**Oryza sativa Os04g0276600 Os04g0276600 protein**

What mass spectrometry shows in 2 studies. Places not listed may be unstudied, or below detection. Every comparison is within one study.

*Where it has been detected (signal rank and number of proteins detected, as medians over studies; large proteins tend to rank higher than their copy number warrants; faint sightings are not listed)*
- seed	rank 3200 of 6000 (1 study)
- leaf	rank 5200 of 7700 (2 studies, 5000 to 5400)

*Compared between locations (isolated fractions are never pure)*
- seed vs leaf [Oryza sativa]: 2x higher (n=3)